Cell division cycle protein 48 homolog (LOC107931226) in Gossypium hirsutum

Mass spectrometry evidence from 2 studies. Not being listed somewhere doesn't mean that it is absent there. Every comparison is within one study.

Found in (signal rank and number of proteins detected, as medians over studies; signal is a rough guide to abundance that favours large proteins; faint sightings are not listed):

- pollen, uninucleate microspore stage  rank 360 of 4400 (1 study)
- mature pollen  rank 550 of 4400 (1 study)
- pollen, binucleate microspore stage  rank 570 of 4500 (1 study)
- pollen, tetrad stage  rank 630 of 4400 (1 study)
- anther  rank 620 of 3100 (1 study)
- pollen  rank 330 of 810 (1 study)
- leaf  rank 1600 of 3000 (1 study)